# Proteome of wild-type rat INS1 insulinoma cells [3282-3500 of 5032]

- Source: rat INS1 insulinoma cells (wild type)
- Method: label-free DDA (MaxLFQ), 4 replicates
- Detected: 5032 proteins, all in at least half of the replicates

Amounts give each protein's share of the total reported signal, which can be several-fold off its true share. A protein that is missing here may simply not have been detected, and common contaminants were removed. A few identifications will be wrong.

3282. Dcaf13 DDB1- and CUL4-associated factor 13; 14 ppm
3283. Yipf5 Protein YIPF5; 14 ppm
3284. Braf non-specific serine/threonine protein kinase; 14 ppm
3285. Mslnl Mesothelin-like; 14 ppm
3286. Tbc1d17; 14 ppm
3287. Cetn2 Centrin 2; 14 ppm
3288. Wdr74 Testis expressed 54; 14 ppm
3289. Carmil2 Capping protein regulator and myosin 1 linker 2; 14 ppm
3290. Sec61b; 14 ppm
3291. Upf3b UPF3B, regulator of nonsense mediated mRNA decay; 14 ppm
3292. Ube2e1 Ubiquitin-conjugating enzyme E2E 1; 14 ppm
3293. Imp4 U3 small nucleolar ribonucleoprotein protein IMP4; 14 ppm
3294. Mtcl3 MTCL family member 3; 14 ppm
3295. Abcc4 ATP-binding cassette subfamily C member 4; 14 ppm
3296. Ankrd28 Ankyrin repeat domain 28; 14 ppm
3297. Arl6ip6 ADP-ribosylation factor-like protein 6-interacting protein 6; 14 ppm
3298. Abca3 Phospholipid-transporting ATPase ABCA3; 14 ppm
3299. Lsm6 U6 snRNA-associated Sm-like protein LSm6; 14 ppm
3300. Parp14 Poly [ADP-ribose] polymerase; 14 ppm
3301. Ifitm2 Interferon induced transmembrane protein 3; 14 ppm
3302. Stx17 Syntaxin-17; 14 ppm
3303. Tnik non-specific serine/threonine protein kinase; 14 ppm
3304. Ascc1 Activating signal cointegrator 1 complex subunit 1; 14 ppm
3305. Slc38a2 Sodium-coupled neutral amino acid symporter 2; 14 ppm
3306. Myt1 Myelin transcription factor 1; 14 ppm
3307. Arf5 ADP-ribosylation factor 5; 14 ppm
3308. Mrpl43 Large ribosomal subunit protein mL43; 14 ppm
3309. Spg7 Mitochondrial inner membrane m-AAA protease component paraplegin; 14 ppm
3310. Plcg1 1-phosphatidylinositol 4,5-bisphosphate phosphodiesterase gamma-1; 14 ppm
3311. Mettl1 tRNA (guanine(46)-N(7))-methyltransferase; 14 ppm
3312. Tram1 Translocating chain-associated membrane protein 1; 14 ppm
3313. Fnbp1 Formin-binding protein 1; 14 ppm
3314. Hgh1 Protein HGH1 homolog; 14 ppm
3315. Elovl1 Elongation of very long chain fatty acids protein; 14 ppm
3316. Ghdc GH3 domain containing; 14 ppm
3317. Orc6 Origin recognition complex subunit 6; 14 ppm
3318. Kidins220 Kinase D-interacting substrate of 220 kDa; 14 ppm
3319. Clptm1; 14 ppm
3320. Mrpl14 Large ribosomal subunit protein uL14m; 14 ppm
3321. Ufsp2 Ufm1-specific protease 2; 14 ppm
3322. Ppp2r2d Serine/threonine-protein phosphatase 2A 55 kDa regulatory subunit B delta isoform; 14 ppm
3323. Palm Paralemmin-1; 14 ppm
3324. Taok2 Serine/threonine-protein kinase TAO2; 14 ppm
3325. Fyttd1 UAP56-interacting factor; 14 ppm
3326. Kmt2d Histone-lysine N-methyltransferase 2D; 14 ppm
3327. Impa2 Inositol monophosphatase 2; 14 ppm
3328. Mrps17; 14 ppm
3329. Flna; 14 ppm
3330. Exog Nuclease EXOG, mitochondrial; 14 ppm
3331. Nck2 Cytoplasmic protein; 14 ppm
3332. Strbp Spermatid perinuclear RNA-binding protein; 14 ppm
3333. Rbm45 RNA-binding protein 45; 14 ppm
3334. Epn1 Epsin-1; 14 ppm
3335. Gdap2 Ganglioside-induced differentiation-associated-protein 2; 14 ppm
3336. Rab4a Ras-related protein Rab-4A; 14 ppm
3337. Lemd2 LEM domain containing 2; 14 ppm
3338. Pafah1b2 Platelet-activating factor acetylhydrolase IB subunit alpha2; 14 ppm
3339. Abraxas2 Abraxas 2, BRISC complex subunit; 14 ppm
3340. Pttg1ip Pituitary tumor-transforming gene 1 protein-interacting protein; 14 ppm
3341. Vamp2 Vesicle-associated membrane protein 2; 14 ppm
3342. Spag7 Sperm-associated antigen 7; 14 ppm
3343. Tnpo3 Transportin 3; 14 ppm
3344. Wdr91 WD repeat-containing protein 91; 14 ppm
3345. Tmem63b Transmembrane protein 63B; 14 ppm
3346. Slain2 SLAIN motif family, member 2; 14 ppm
3347. Galk2 N-acetylgalactosamine kinase; 14 ppm
3348. Sfswap Splicing factor, suppressor of white-apricot homolog; 14 ppm
3349. Rpl37 Large ribosomal subunit protein eL37; 14 ppm
3350. Hap1 Huntingtin-associated protein 1; 14 ppm
3351. Tspan13 Tetraspanin-13; 14 ppm
3352. Exosc5 Exosome component 5; 13 ppm
3353. Rmnd5a; 13 ppm
3354. Tecpr1 Tectonin beta-propeller repeat-containing protein 1; 13 ppm
3355. Tbcc Tubulin folding cofactor C; 13 ppm
3356. LOC685596 Cytochrome b-c1 complex subunit 7; 13 ppm
3357. Nup188 Nucleoporin NUP188; 13 ppm
3358. Tcf25 Transcription factor 25; 13 ppm
3359. Pgghg Protein-glucosylgalactosylhydroxylysine glucosidase; 13 ppm
3360. Armcx2 Armadillo repeat containing, X-linked 2; 13 ppm
3361. Tapbp TAP binding protein; 13 ppm
3362. Setd1a [histone H3]-lysine(4) N-methyltransferase; 13 ppm
3363. Paip1 Polyadenylate-binding protein-interacting protein 1; 13 ppm
3364. Llgl1 Lethal(2) giant larvae protein homolog 1; 13 ppm
3365. Nceh1 Neutral cholesterol ester hydrolase 1; 13 ppm
3366. Mrpl17 Large ribosomal subunit protein bL17m; 13 ppm
3367. Ppp4r3b Protein phosphatase 4, regulatory subunit 3B; 13 ppm
3368. Adrm1 Proteasomal ubiquitin receptor ADRM1; 13 ppm
3369. Dffa DNA fragmentation factor subunit alpha; 13 ppm
3370. Slc35e1 Solute carrier family 35 member E1; 13 ppm
3371. Chd8 Chromodomain-helicase-DNA-binding protein 8; 13 ppm
3372. Ube2g1 Ubiquitin-conjugating enzyme E2 G1; 13 ppm
3373. Mbd3 Methyl-CpG binding domain protein 3; 13 ppm
3374. Atp5mg ATP synthase F(0) complex subunit g, mitochondrial; 13 ppm
3375. Fxyd6 FXYD domain-containing ion transport regulator 6; 13 ppm
3376. Ocrl Inositol polyphosphate 5-phosphatase OCRL; 13 ppm
3377. Riox1 Ribosomal oxygenase 1; 13 ppm
3378. Rabac1 Prenylated Rab acceptor protein 1; 13 ppm
3379. Sqle Squalene monooxygenase; 13 ppm
3380. LOC100364680; 13 ppm
3381. Stxbp5l Syntaxin binding protein 5L; 13 ppm
3382. Ociad2 OCIA domain containing 2; 13 ppm
3383. Ndst1 Bifunctional heparan sulfate N-deacetylase/N-sulfotransferase 1; 13 ppm
3384. Mrps12 Small ribosomal subunit protein uS12m; 13 ppm
3385. Actr5 Actin-related protein 5; 13 ppm
3386. Pecr Peroxisomal trans-2-enoyl-CoA reductase; 13 ppm
3387. Tcn2 Transcobalamin-2; 13 ppm
3388. Cyp51a1 Lanosterol 14-alpha demethylase; 13 ppm
3389. Zmym4 Zinc finger MYM-type containing 4; 13 ppm
3390. Prtfdc1; 13 ppm
3391. Lsm3 U6 snRNA-associated Sm-like protein LSm3; 13 ppm
3392. Herc2 HECT-type E3 ubiquitin transferase; 13 ppm
3393. Praf2 PRA1 family protein; 13 ppm
3394. Map2k6 mitogen-activated protein kinase kinase; 13 ppm
3395. Mafk MAF bZIP transcription factor K; 13 ppm
3396. Rbck1 RanBP-type and C3HC4-type zinc finger-containing protein 1; 13 ppm
3397. Cdc16 CDC16 cell division cycle 16 homolog (S. cerevisiae); 13 ppm
3398. Mtmr2 Phosphatidylinositol-3,5-bisphosphate 3-phosphatase MTMR2; 13 ppm
3399. Sf3b4 Splicing factor 3B subunit 4; 13 ppm
3400. Enpp4 bis(5'-adenosyl)-triphosphatase; 13 ppm
3401. Ccdc167 Coiled-coil domain-containing protein 167; 13 ppm
3402. Niban2 Protein Niban 2; 13 ppm
3403. Parp12 Protein mono-ADP-ribosyltransferase PARP12; 13 ppm
3404. Lsm7; 13 ppm
3405. Csnk1d Casein kinase I isoform delta; 13 ppm
3406. Bend7 BEN domain containing 7; 13 ppm
3407. Oxnad1 Oxidoreductase NAD-binding domain-containing protein 1; 13 ppm
3408. Ublcp1 Ubiquitin-like domain-containing CTD phosphatase 1; 13 ppm
3409. Stard7 Phosphatidylcholine transfer protein; 13 ppm
3410. A0A140UHX2; 13 ppm
3411. Utp15 U3 small nucleolar RNA-associated protein 15 homolog; 13 ppm
3412. R3hdm1 R3H domain containing 1; 13 ppm
3413. Wdr11 WD repeat domain 11; 13 ppm
3414. M0RBV9; 13 ppm
3415. Rasa4 RAS p21 protein activator 4; 13 ppm
3416. Cacnb2 Voltage-dependent L-type calcium channel subunit beta-2; 13 ppm
3417. Slc38a10 Solute carrier family 38 member 10; 13 ppm
3418. Rbm7; 13 ppm
3419. Ethe1; 13 ppm
3420. Mark1 Serine/threonine-protein kinase MARK1; 13 ppm
3421. C2h1orf52 Similar to human chromosome 1 open reading frame 52; 13 ppm
3422. St3gal6 Type 2 lactosamine alpha-2,3-sialyltransferase; 13 ppm
3423. Mapk8 Mitogen-activated protein kinase 8; 13 ppm
3424. Erh Enhancer of rudimentary homolog; 13 ppm
3425. Frmd4a FERM domain containing 4A; 13 ppm
3426. Hint2 Histidine triad nucleotide binding protein 2; 13 ppm
3427. Ogfod1 Prolyl 3-hydroxylase OGFOD1; 13 ppm
3428. Stxbp3 Syntaxin binding protein 3; 13 ppm
3429. Tut1 Speckle targeted PIP5K1A-regulated poly(A) polymerase; 13 ppm
3430. Cxadrl1; 13 ppm
3431. Cgn Cingulin; 13 ppm
3432. Spout1 28S rRNA (uridine-N(3))-methyltransferase; 13 ppm
3433. Bahd1 Bromo adjacent homology domain containing 1; 13 ppm
3434. Whsc1l1 Histone-lysine N-methyltransferase; 13 ppm
3435. Myh4 Myosin-4; 12 ppm
3436. Isg20l2 Interferon-stimulated 20 kDa exonuclease-like 2; 12 ppm
3437. Aspm Assembly factor for spindle microtubules; 12 ppm
3438. Rabep2 Rab GTPase-binding effector protein 2; 12 ppm
3439. Ndufa2 NADH dehydrogenase [ubiquinone] 1 alpha subcomplex subunit 2; 12 ppm
3440. Rap1a Ras-related protein Rap-1A; 12 ppm
3441. Vmp1 Vacuole membrane protein 1; 12 ppm
3442. Fbxl15 F-box/LRR-repeat protein 15; 12 ppm
3443. Mrpl33 Large ribosomal subunit protein bL33m; 12 ppm
3444. Arl1 ADP-ribosylation factor-like protein 1; 12 ppm
3445. Ddx52 Probable ATP-dependent RNA helicase DDX52; 12 ppm
3446. Trmt10a tRNA methyltransferase 10 homolog A; 12 ppm
3447. Zc3h13 Zinc finger CCCH type containing 13; 12 ppm
3448. Vps16; 12 ppm
3449. Haus6 HAUS augmin like complex subunit 6; 12 ppm
3450. Ndufa12 NADH dehydrogenase [ubiquinone] 1 alpha subcomplex subunit 12; 12 ppm
3451. Cfap418 Cilia- and flagella-associated protein 418; 12 ppm
3452. Sf3b5 Splicing factor 3B subunit 5; 12 ppm
3453. Kif20b Kinesin-like protein; 12 ppm
3454. Limk1 LIM domain kinase 1; 12 ppm
3455. Cd99 Cd99 protein; 12 ppm
3456. Tbl3 Transducin beta-like protein 3; 12 ppm
3457. Rab24 RAB24, member RAS oncogene family; 12 ppm
3458. Papola Poly(A) polymerase; 12 ppm
3459. Dnajc17 DnaJ homolog subfamily C member 17; 12 ppm
3460. Wdr48 WD repeat-containing protein 48; 12 ppm
3461. Pwp1 PWP1 homolog, endonuclein; 12 ppm
3462. Ankrd46 Ankyrin repeat domain-containing protein 46; 12 ppm
3463. Tsc2 Tuberin; 12 ppm
3464. Ndufaf4 NADH dehydrogenase [ubiquinone] 1 alpha subcomplex assembly factor 4; 12 ppm
3465. Nectin3 Nectin cell adhesion molecule 3; 12 ppm
3466. Tor1b; 12 ppm
3467. Rilpl1 RILP-like protein 1; 12 ppm
3468. Gtf3c5 General transcription factor 3C polypeptide 5; 12 ppm
3469. Nt5e 5'-nucleotidase; 12 ppm
3470. Ssh3 Protein phosphatase Slingshot homolog 3; 12 ppm
3471. Glmp Glycosylated lysosomal membrane protein; 12 ppm
3472. Nipbl Nipped-B protein; 12 ppm
3473. Lin7a Protein lin-7 homolog A; 12 ppm
3474. Eif4e2; 12 ppm
3475. Lama2 Laminin subunit alpha 2; 12 ppm
3476. Ppip5k2 Inositol hexakisphosphate and diphosphoinositol-pentakisphosphate kinase; 12 ppm
3477. Qtrt1 Queuine tRNA-ribosyltransferase catalytic subunit 1; 12 ppm
3478. Vps51 Vacuolar protein sorting-associated protein 51 homolog; 12 ppm
3479. Eif2d Eukaryotic translation initiation factor 2D; 12 ppm
3480. Pcmtd2 Protein-L-isoaspartate (D-aspartate) O-methyltransferase domain containing 2; 12 ppm
3481. Tcf20 Transcription factor 20; 12 ppm
3482. Mtif3 Translation initiation factor IF-3, mitochondrial; 12 ppm
3483. Ric8a Chaperone Ric-8A; 12 ppm
3484. Vps13c Vacuolar protein sorting 13 homolog C; 12 ppm
3485. Trmt61a tRNA (adenine(58)-N(1))-methyltransferase catalytic subunit TRMT61A; 12 ppm
3486. Tmlhe Trimethyllysine dioxygenase, mitochondrial; 12 ppm
3487. Gprc5c G-protein coupled receptor family C group 5 member C; 12 ppm
3488. Mpi Mannose-6-phosphate isomerase; 12 ppm
3489. Napb Beta-soluble NSF attachment protein; 12 ppm
3490. Coro2a Coronin; 12 ppm
3491. Wdr36 WD repeat domain 36; 12 ppm
3492. Slc30a1 Proton-coupled zinc antiporter SLC30A1; 12 ppm
3493. Eml3 Echinoderm microtubule-associated protein-like 3; 12 ppm
3494. Ints12 Integrator complex subunit 12; 12 ppm
3495. Bcl2l1 Bcl-2-like protein 1; 12 ppm
3496. Eeig1 Estrogen-induced osteoclastogenesis regulator 1; 12 ppm
3497. Inpp5f Inositol polyphosphate-5-phosphatase F; 12 ppm
3498. Pfdn4 Prefoldin subunit 4; 12 ppm
3499. Ttc27 Tetratricopeptide repeat protein 27; 12 ppm
3500. Shc1 SHC-transforming protein 1; 12 ppm